# vitamin D-binding protein (XP_003357019.1), Sus scrofa

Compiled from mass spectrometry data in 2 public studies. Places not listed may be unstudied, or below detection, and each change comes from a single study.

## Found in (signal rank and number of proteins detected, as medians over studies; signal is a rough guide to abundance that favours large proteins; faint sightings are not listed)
• skeletal muscle  #240 of 1800 (2 studies, 210 to 270)
• skeletal muscle (thigh)  #280 of 1700 (1 study)
• skeletal muscle (upper arm)  #270 of 1600 (1 study)
• triceps brachii muscle  #240 of 950 (1 study)
• biceps femoris muscle  #270 of 910 (1 study)
• heart  #360 of 1300 (2 studies, 310 to 410)